# Os12g0210800, 3-deoxy-8-phosphooctulonate synthase in Oryza sativa

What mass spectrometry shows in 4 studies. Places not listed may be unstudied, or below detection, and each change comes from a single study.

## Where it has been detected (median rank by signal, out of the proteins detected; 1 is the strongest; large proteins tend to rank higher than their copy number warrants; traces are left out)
* cultured cells; #640 of 1900 (1 study)
* seed; #1100 of 6000 (1 study)
* leaf; #1500 of 7700 (2 studies, 1400 to 1500)
* seedling; #1200 of 4200 (1 study)